Effect of glutamine withdrawal on TCA cycle metabolites in human DIPG XVII glioma cells

DIPG XVII, a diffuse intrinsic pontine glioma cell line carrying the histone H3 K27M mutation, was cultured without glutamine and compared with cells in regular glutamine-containing medium. Glutamine is converted to glutamate and alpha-ketoglutarate to feed the TCA cycle. Cell extracts were analysed by GC-MS for a targeted panel of TCA cycle metabolites.

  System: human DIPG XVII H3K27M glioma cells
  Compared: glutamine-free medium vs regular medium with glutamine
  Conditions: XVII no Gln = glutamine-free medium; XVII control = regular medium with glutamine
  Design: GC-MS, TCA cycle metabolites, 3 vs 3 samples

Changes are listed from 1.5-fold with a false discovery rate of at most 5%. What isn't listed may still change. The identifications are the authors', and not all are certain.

Of 10 compounds compared, none was higher and 7 lower in “XVII no Gln” than in “XVII control”.

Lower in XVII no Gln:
  Glutamic acid; 14×, q=2e-05
  Aspartic acid; 6.1×, q=2e-05
  Malic acid; 6×, q=2e-05
  2-Oxoglutaric acid; 4.6×, q=7e-05
  Fumaric acid; 2.6×, q=0.002
  Citric acid; 2×, q=0.003
  cis-Aconitic acid; 2×, q=0.001

Removing glutamine lowers glutamate most strongly, followed by aspartate, malate and 2-oxoglutaric acid. Fumarate, citrate and cis-aconitate also fall, pointing to a broad drop in TCA cycle intermediates when the glutamine supply is cut.